**Homo sapiens KCND2, A-type voltage-gated potassium channel KCND2**

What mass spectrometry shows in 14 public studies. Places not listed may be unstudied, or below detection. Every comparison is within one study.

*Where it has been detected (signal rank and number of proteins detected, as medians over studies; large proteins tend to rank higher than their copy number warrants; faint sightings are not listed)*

* cerebellum | #980 of 3700 (3 studies, 680 to 2200)
* CA1 region of hippocampus | #1600 of 5300 (1 study)
* hippocampus | #1700 of 5300 (1 study)
* iPSC-derived cortical neurons | #2000 of 4600 (1 study)
* diffuse intrinsic pontine glioma cells | #2300 of 3300 (1 study)
* iPSC-derived neurons | #3800 of 7600 (2 studies, 2400 to 5300)
* COR-L24 cells | #4300 of 8500 (1 study)
* LGG275 astrocytoma cells | #3400 of 5300 (1 study)
* brain | #3800 of 6300 (1 study)
* white matter | #4800 of 6900 (1 study)
* iPSC-derived dopaminergic neurons | #6100 of 8800 (1 study)
* Merkel cell carcinoma xenograft tumor (Homo sapiens with Mus musculus) | #6800 of 11000 (1 study)

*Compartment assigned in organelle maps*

* plasma membrane | iNeurons